== Glycine max adenine phosphoribosyltransferase (LOC100777103) ==

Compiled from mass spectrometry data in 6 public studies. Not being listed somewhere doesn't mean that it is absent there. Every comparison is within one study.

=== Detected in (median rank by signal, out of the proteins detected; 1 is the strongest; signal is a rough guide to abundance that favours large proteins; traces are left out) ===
  leaf	#490 of 4500 (2 studies, 310 to 680)
  root	#1100 of 5500 (1 study)
  leaf (Glycine max with Tetranychus urticae)	#540 of 840 (1 study)
  miso (microbial community with Glycine max)	#680 of 1200 (1 study)
  tofu	#870 of 1300 (1 study)
  seed	#2300 of 3500 (1 study)